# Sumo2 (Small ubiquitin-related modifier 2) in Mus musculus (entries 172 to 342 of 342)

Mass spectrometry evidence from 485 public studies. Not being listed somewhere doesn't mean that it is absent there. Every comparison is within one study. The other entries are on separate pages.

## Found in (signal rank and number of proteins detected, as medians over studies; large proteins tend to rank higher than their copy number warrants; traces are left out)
lineage-negative bone marrow cells [no. 1500 of 4000 (1 study)]
peripheral nerve [no. 1200 of 2900 (1 study)]
forebrain [no. 1600 of 4700 (2 studies, 730 to 2400)]
epididymal white adipose tissue [no. 1600 of 4800 (3 studies, 620 to 2800)]
CLU177 cells [no. 1500 of 4100 (1 study)]
preCFU-E bone marrow progenitors [no. 1600 of 4400 (1 study)]
LLC cells [no. 1700 of 5500 (1 study)]
brown adipose tissue [no. 1700 of 5300 (3 studies, 1000 to 3400)]
brain endothelial cells [no. 1300 of 3100 (3 studies, 500 to 1400)]
embryonic cerebral cortex [no. 1900 of 6200 (2 studies, 630 to 3100)]
mIMCD-3 cells [no. 1700 of 5100 (2 studies, 1200 to 2200)]
C2C12 cells [no. 1900 of 6100 (2 studies, 1400 to 2400)]
cerebral cortex [no. 1600 of 4300 (7 studies, 130 to 5600)]
tibialis anterior muscle [no. 1200 of 2500 (2 studies, 1100 to 1300)]
forepaw [no. 1500 of 3500 (1 study)]
RAW264.7 cells [no. 1700 of 4900 (3 studies, 980 to 1900)]
striatum [no. 1700 of 4500 (7 studies, 580 to 4000)]
embryo head [no. 2200 of 7400 (1 study)]
bone marrow-derived macrophages (Mus musculus with Mycobacterium avium) [no. 1200 of 2100 (1 study)]
femur [no. 1600 of 3700 (2 studies, 370 to 2900)]
small intestine [no. 2200 of 6000 (2 studies, 2100 to 2300)]
alveolar type 2 cells [no. 1800 of 3700 (1 study)]
muscle [no. 1700 of 3500 (2 studies, 1700 to 1800)]
muscle satellite cells [no. 1500 of 2700 (1 study)]
preMegE bone marrow progenitors [no. 2000 of 4200 (1 study)]
hippocampal graft (Homo sapiens with Mus musculus) [no. 2700 of 7600 (1 study)]
bone marrow-derived macrophages [no. 2400 of 6200 (8 studies, middle half 1800 to 3900)]
B cells [no. 2500 of 6800 (2 studies, 1900 to 3100)]
pancreatic islets [no. 2600 of 7200 (4 studies, 1000 to 5700)]
blood basophils [no. 1900 of 3700 (1 study)]
Th17 cells [no. 2500 of 6000 (1 study)]
alveolar macrophages [no. 2100 of 4000 (1 study)]
cytotoxic T cells [no. 2700 of 6600 (5 studies, 660 to 3100)]
liver endothelial cells [no. 2200 of 4100 (1 study)]
ML-1 cells [no. 3000 of 7000 (1 study)]
thalamus [no. 3300 of 8800 (1 study)]
cecum [no. 2300 of 4200 (1 study)]
prefrontal cortex [no. 2600 of 5100 (3 studies, 2200 to 3000)]
diaphragm [no. 2800 of 6100 (1 study)]
primary myoblasts [no. 2700 of 5000 (2 studies, 1300 to 4000)]
B16 cells [no. 3100 of 5600 (1 study)]
fibroblasts [no. 3600 of 7900 (1 study)]
Ba/F3 cells [no. 2600 of 3900 (2 studies, 1800 to 3300)]
podocytes [no. 3100 of 5500 (2 studies, 1500 to 4700)]
gastric epithelial cells [no. 2800 of 4400 (1 study)]
forearm bone [no. 3500 of 6400 (1 study)]
colon epithelial cells [no. 3800 of 7300 (2 studies, 3400 to 4200)]
cultured hippocampal neurons [no. 3000 of 4400 (1 study)]
pelvis [no. 3800 of 6100 (1 study)]
glomeruli [no. 5000 of 9700 (1 study)]
B16-F10 cells [no. 4600 of 7400 (1 study)]

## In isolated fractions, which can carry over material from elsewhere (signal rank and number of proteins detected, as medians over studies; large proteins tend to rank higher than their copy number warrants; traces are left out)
stem cells, chromatin [no. 13 of 4300 (1 study)]
brain microvessels, microvascular fragments [no. 26 of 9100 (1 study)]
dental epithelium, nucleus [no. 40 of 2000 (1 study)]
mesothelial cells, cytosol [no. 110 of 4200 (1 study)]
cytotoxic T cells, culture medium [no. 78 of 1000 (1 study)]
small intestinal epithelial cells, cytosol [no. 180 of 4900 (1 study)]
bone marrow neutrophils, neutrophil extracellular traps (Mus musculus with SFTS virus) [no. 170 of 4200 (1 study)]
embryonic stem cells, chromatin [no. 160 of 3400 (4 studies, 16 to 320)]
bone marrow neutrophils, neutrophil extracellular traps [no. 220 of 4600 (1 study)]
embryonic stem cells, nuclear extract [no. 240 of 3200 (2 studies, 220 to 250)]
early differentiated embryonic stem cells, chromatin [no. 270 of 4200 (1 study)]
gonadal white adipocytes, culture medium [no. 420 of 6900 (1 study)]
hepatic stellate cells, cytosol [no. 290 of 3100 (1 study)]
cerebral cortex, cytosol [no. 480 of 8200 (1 study)]
hippocampus, cytosol [no. 500 of 7800 (1 study)]
pancreatic cancer cells, culture medium [no. 300 of 2800 (1 study)]
cortical cultures, culture medium [no. 290 of 2500 (1 study)]
mesothelial cells, membranes [no. 450 of 6000 (1 study)]
epiblast stem cells, chromatin [no. 370 of 4000 (1 study)]
Neuro-2a cells, soluble fraction [no. 220 of 1300 (1 study)]
hippocampus, soluble fraction [no. 250 of 1500 (1 study)]
cortical cultures, culture medium (Mus musculus with Human alphaherpesvirus 1) [no. 360 of 2600 (1 study)]
embryonic stem cells, cytosol [no. 420 of 3300 (1 study)]
embryonic stem cells, nucleus [no. 600 of 5400 (2 studies, 10 to 1200)]
bone marrow-derived macrophages, culture medium [no. 350 of 1200 (1 study)]
C2C12 cells, cytoplasm [no. 880 of 6900 (1 study)]
astrocytes, culture medium [no. 620 of 3400 (1 study)]
brain, nucleus [no. 640 of 3100 (1 study)]
inferior colliculus, synaptosome-enriched P2 fraction [no. 900 of 4700 (1 study)]
C2C12 cells, nucleus [no. 990 of 5800 (1 study)]
pluripotent stem cells, chromatin [no. 1100 of 5600 (1 study)]
liver, nucleus [no. 760 of 2800 (1 study)]
small intestinal epithelial cells, membranes [no. 1200 of 6400 (1 study)]
liver, membranes [no. 880 of 3400 (1 study)]
lung, nuclear extract [no. 1300 of 7400 (1 study)]
brain, extracellular vesicles [no. 1100 of 3700 (1 study)]
hippocampus, synaptosomes [no. 1400 of 5600 (2 studies, 860 to 1900)]
MH-S cells, extracellular vesicles [no. 1200 of 4300 (1 study)]
liver, nuclear extract [no. 1600 of 6500 (1 study)]
cerebral cortex, synaptosomes [no. 1800 of 8100 (1 study)]
bone marrow, membranes [no. 2000 of 8500 (1 study)]

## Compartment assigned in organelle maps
nucleus [RAW264.7 cells]

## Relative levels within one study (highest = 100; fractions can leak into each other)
right atrium 100, left atrium 96, left ventricle 63, right ventricle 41
glomerular endothelial cells 100, mesangial cells 50, podocytes 34
spleen 100, thymus 54, lung 46
blastocyst 100, morula 76, 8-cell embryo 57, MII oocytes 34, down to late 2-cell embryo 31
large intestine 100, brain 92, subcutaneous white adipose tissue 90, gonadal adipose tissue 78, down to lung 27
sciatic nerve 100, paw skin 6, dorsal root ganglion 5, dorsal spinal cord 2
posterior presomitic mesoderm 100, anterior presomitic mesoderm 54, somites 36
cerebellum 100, olfactory bulb 68, frontal cortex 46, septum 45, down to striatum 34
retina 100, rod photoreceptors 53, cone photoreceptors 35
fractions of 4T1 cells: large extracellular vesicles 100, blebbisomes 93, 2800 g pellet 72, small extracellular vesicles 57, down to motile vesicles 46

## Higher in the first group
low-quality vs standard-quality feeder layer, medium at 6 h, in conditioned medium of lethally irradiated mouse 3T3-J2 fibroblast feeder cells: 1.9-fold (n=3)
8-cell embryo vs 4-cell embryo, in mouse oocytes and preimplantation embryos: 1.7-fold (n=3)
anti-CD40 (40 h) vs naive, in B cells purified from lymph nodes of adult C57BL/6 mice: 1.9-fold (n=3)
anti-CD40 + IL-4 (40 h) vs naive, in B cells purified from lymph nodes of adult C57BL/6 mice: 2.5-fold (n=3)
anti-IgM + anti-CD40 + IL-4 (40 h) vs naive, in B cells purified from lymph nodes of adult C57BL/6 mice: 1.9-fold (n=3)
anti-IgM + IL-4 (40 h) vs naive, in B cells purified from lymph nodes of adult C57BL/6 mice: 2.2-fold (n=3)
mTOR inhibitor (12 h) vs untreated, in mouse E14 embryonic stem cells: 1.8-fold (n=3)
LPS (6 h) vs untreated, in immortalized mouse macrophages (wild type): 1.6-fold (n=3)
APP NL-G-F knock-in vs wild type, 12 months old, in CD11b-positive microglia isolated from cerebrum of mice: 1.6-fold (n=3)
morula vs 8-cell embryo, in mouse oocytes and pre-implantation embryos, zona pellucida removed: quantified only in Morula (n=2)
Pkp2 conditional knockout vs control, in right ventricle of mice: 1.5-fold (n=5)
smooth muscle-specific LRP1 knockout vs wild type, in superior mesenteric artery of 14-week-old mice: quantified only in LRP1 knockout (n=4)
corneal abrasion (18 h) vs basal, in Pax6+/+ mice, in tears of adult female mice: 2.6-fold (n=5)
corneal abrasion (18 h) vs basal, in Pax6+/- mutant mice, in tears of adult male mice: 2-fold (n=5)

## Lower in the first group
Compound 27 Elovl1 inhibitor (7 days) vs vehicle, in membrane fraction of bone marrow cells from INR leukemic mice co-cultured with bone marrow endothelial cells: 3.4-fold (n=3)
4 weeks vs 1 week of age, in brain of C57BL/6J mice: 2-fold (n=9)
insulin (10 nM, 6 h) vs untreated, in conditioned serum-free medium of differentiated C2C12 myotubes: 1.6-fold (n=5)
CD3/CD28 activation for 48 h vs non-stimulated, empty vector, in primary CD4+ T cells from mice transduced with an empty vector: 1.7-fold (n=4)
CD3/CD28 stimulation for 48 h vs not stimulated, Foxk1 knockout, in CD8+ T cells from wild-type mice: 1.6-fold (n=4)
COX10 knockout vs wild type, in gastrocnemius muscle of adult male mice: 1.6-fold (n=3)
96 h vs 0 h, in mouse embryonic stem cell-derived gastruloids: 1.8-fold (n=3)
120 h vs 0 h, in mouse embryonic stem cell-derived gastruloids: 1.6-fold (n=3)
differentiated enterocyte-like state (Wnt inhibition with IWP-2) vs crypt-like state (Wnt stimulation with CHIR99021), in mini-gut organoids grown from mouse Lgr5+ intestinal stem cells in Matrigel: 1.7-fold (n=3)
differentiated (Wnt inhibition, IWP-2) vs crypt-like (Wnt stimulation, CHIR99021), in mini-gut organoids grown in Matrigel from mouse Lgr5+ intestinal stem cells: 1.7-fold (n=3)
4 weeks vs 1 week of age, in kidney of C57BL/6J mice: 1.8-fold (n=10)
postnatal day 15 vs day 10, in oocytes isolated from mouse ovaries: 3-fold (n=6)
ERK inhibitor (24 h) vs DMSO, in primary myoblasts isolated from mouse gastrocnemius muscle and expanded in culture: 1.8-fold (n=3)
round spermatids vs late diplotene spermatocytes, in sorted male germ cells from mouse testis: 1.6-fold (n=3)

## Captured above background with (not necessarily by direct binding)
HA-IKZF1 wild-type pull-down vs control cells pull-down, in anti-HA pull-downs from mouse B3 pre-B cells: 69-fold (n=3)
anti-GR pull-down vs IgG pull-down, in wild-type cells, in anti-GR ChIP pull-downs from mouse embryonic fibroblasts: 3.1-fold (n=3)
EdU pulse vs DMSO control, harvested immediately, in streptavidin pull-downs of EdU-labelled DNA-bound proteins from murine polyomavirus-infected C57 mouse embryonic fibroblasts: 4.2-fold (n=5)
EdU pulse-chase (2 h) vs DMSO control with 2 h chase, in streptavidin pull-downs of EdU-labelled DNA-bound proteins from murine polyomavirus-infected C57 mouse embryonic fibroblasts: quantified only in Chase EdU (n=5)
DPPA3-FLAG anti-FLAG pull-down vs control IgG, in anti-FLAG pull-downs from formaldehyde-crosslinked doxycycline-inducible Dppa3-FLAG mouse embryonic stem cells: 4.5-fold (n=3)
Morc3-3xFLAG pull-down vs untagged control pull-down, in anti-FLAG pull-downs from crosslinked chromatin of mouse embryonic stem cells: 140-fold (n=3)
wild-type Morc3-3xFLAG rescue pull-down vs untagged control pull-down, in anti-FLAG pull-downs from crosslinked chromatin of mouse embryonic stem cells: 65-fold (n=3)
TET1 pull-down from wild-type cells vs Tet1 knockout cells, in anti-TET1 ChIP-MS pull-downs from mouse embryonic stem cells grown in serum plus LIF: 3.9-fold (n=3)
EU-labelled vs no-EU control, 0 h of NANOG degradation, in EU-RNA click-chemistry pull-downs from mouse embryonic stem cells: quantified only in EU 0 h (n=3)
EU-labelled vs no-EU control, 2 h of NANOG degradation, in EU-RNA click-chemistry pull-downs from mouse embryonic stem cells: quantified only in EU 2 h (n=3)
EU-labelled vs no-EU control, 6 h of NANOG degradation, in EU-RNA click-chemistry pull-downs from mouse embryonic stem cells: quantified only in EU 6 h (n=3)
BMAL1 pull-down vs control IgG, in anti-BMAL1, anti-CLOCK and control IgG chromatin pull-downs from crosslinked nuclear extracts of kidney of adult C57BL/6N mice: 5.6-fold (n=4)
GR ChIP vs IgG ChIP, high-fat diet, in anti-GR chromatin pull-downs from liver of mice on a high-fat diet vs anti-IgG chromatin pull-downs from liver of mice on a high-fat diet: quantified only in HF GR (n=3)
PROX1 pull-down vs IgG control, in chromatin immunoprecipitates from formaldehyde-crosslinked liver of C57BL/6N mice: 5.2-fold (n=4)
BMAL1 pull-down vs control IgG, in anti-BMAL1, anti-CLOCK and control IgG chromatin pull-downs from crosslinked nuclear extracts of liver of adult C57BL/6N mice: 6.7-fold (n=4)
PROX1 pull-down vs control IgG, in anti-PROX1 and control IgG chromatin pull-downs from crosslinked nuclear extracts of liver of adult C57BL/6N mice: 24-fold (n=4)
BMAL1 pull-down vs control IgG, in anti-BMAL1, anti-CLOCK and control IgG chromatin pull-downs from crosslinked nuclear extracts of lung of adult C57BL/6N mice: 3.4-fold (n=4)

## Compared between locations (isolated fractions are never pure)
MoVes vs large EVs, in extracellular vesicles from mouse 4T1 breast cancer cells: 2.5-fold lower (n=3)
brain capillary fraction vs whole brain lysate, in Mus musculus: 6.2-fold lower (n=4)
cerebellum vs frontal cortex, in Mus musculus: 2-fold higher (n=8)
GFP-positive interneurons vs GFP-negative cells, both sham, in Mus musculus: 1.6-fold higher (n=6)
dorsal spinal cord vs dorsal root ganglia, in Mus musculus: 2.2-fold lower (n=6)
kidney vs liver, ZT4, in Mus musculus nuclear extract: 1.7-fold lower (n=3)
Lgr5-high cells vs Lgr5-low cells, in Mus musculus: 1.8-fold higher (n=12)
liver vs brain, in Mus musculus: 1.7-fold lower (n=2)
lung vs kidney, in Mus musculus: quantified only in lung (n=3)
lung vs liver, ZT7, in Mus musculus nuclear extract: 2.4-fold higher (n=3)
lung vs liver, ZT10, in Mus musculus nuclear extract: 2.1-fold higher (n=3)
mesangial cells vs endothelial cells, in Mus musculus: 1.8-fold lower (n=5)
nucleus vs cytosol, in mouse neural stem cells: 1.9-fold lower (n=4)
pDC vs cDC2, in Mus musculus: 2-fold higher (n=4)
podocytes vs endothelial cells, in Mus musculus: 2.9-fold lower (n=5)
posterior PSM vs anterior PSM, in Mus musculus: 1.9-fold higher (n=3)
right atrium vs right ventricle, in heart tissue of mice: 2.4-fold higher (n=3)
TIS vs parental cell lysate, in Mus musculus T-cell blasts: 6.7-fold lower (n=3)
exosomes vs parental cell lysate, in Mus musculus T-cell blasts: 2.8-fold lower (n=3)
TIS vs parental cell lysate, in Mus musculus T-cell blasts: 4.4-fold lower (n=3)
exosomes vs parental cell lysate, in Mus musculus T-cell blasts: 3.3-fold lower (n=3)
thymus vs spleen, in Mus musculus: 2.1-fold lower (n=3)

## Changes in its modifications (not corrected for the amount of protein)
S28 phosphorylation (P61957): etoposide (0.5 µM, 4 h) vs untreated, in mouse embryonic stem cells grown in SILAC medium: 2.2-fold higher (n=2)